Title: Arabidopsis thaliana Transmembrane protein, putative (DUF1216) (At3g28790) [Q9LH95]

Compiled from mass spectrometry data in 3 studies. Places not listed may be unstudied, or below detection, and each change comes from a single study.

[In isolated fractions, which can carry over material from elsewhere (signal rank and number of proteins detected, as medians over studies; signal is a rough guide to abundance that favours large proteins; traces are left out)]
pollen, mitochondria — rank 14 of 880 (1 study)
inflorescence, nuclei-enriched extract — rank 800 of 3200 (1 study)

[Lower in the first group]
imbibed (48 h) vs freshly harvested seeds, polysomal fraction, in seeds of Arabidopsis thaliana accession Col-0: quantified only in Col FH poly (n=3)